# Homo sapiens PNMA5, Paraneoplastic antigen-like protein 5

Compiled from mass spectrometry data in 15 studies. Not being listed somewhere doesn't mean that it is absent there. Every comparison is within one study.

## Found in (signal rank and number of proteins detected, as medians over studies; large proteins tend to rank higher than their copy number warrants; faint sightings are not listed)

- RH36 cells [#170 of 4300 (1 study)]
- TT cells [#320 of 8100 (1 study)]
- MO3.13 cells [#230 of 1800 (4 studies, 100 to 290)]
- RD cells [#2400 of 7700 (2 studies, 72 to 4700)]
- gastric cancer cell lines [#2400 of 7500 (1 study)]
- testis [#2800 of 5700 (1 study)]

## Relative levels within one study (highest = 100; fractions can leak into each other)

- HCC1187 cells 100, BT-549 cells 10, HCC1937 cells 10, HCC1569 cells 8, down to LCC2 cells 6
- TT cells 100, COR-L24 cells 1

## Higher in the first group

- venetoclax-azacitidine resistant subline vs parental — human HL-60 acute myeloid leukemia cells — 18-fold (n=4)
- DNMT3L knockout vs wild type — chromatin-enriched fraction of human H9 naive pluripotent stem cells — 3.7-fold (n=3)
- 500 nM decitabine vs untreated — human SKOV3-IP1 ovarian cancer cells — quantified only in decitabine (n=3)
- BAP1 overexpression vs control — trophoblast organoids derived from human trophoblast stem cells — 1.7-fold (n=3)

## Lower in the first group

- ADAM15 siRNA knockdown vs non-targeting control siRNA — serum-free conditioned medium of human HTB94 chondrosarcoma cells — 1.5-fold (n=3)
- PMA vs untreated — human MO3.13 oligodendroglial cell line — 1.6-fold (n=3)
- STAU1 knockdown vs control — human RD embryonal rhabdomyosarcoma cells — 1.7-fold (n=3)

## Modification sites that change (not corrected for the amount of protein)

- S128 phosphorylation (Q96PV4): 10% serum (10 min) vs untreated — human cardiac myocytes (HCM) in culture — 4.6-fold lower (n=4)
- S133 phosphorylation (Q96PV4): 10% serum (10 min) vs untreated — human cardiac myocytes (HCM) in culture — 4.6-fold lower (n=4)
- S144 phosphorylation (Q96PV4): 10% serum (10 min) vs untreated — human cardiac myocytes (HCM) in culture — 29-fold lower (n=4)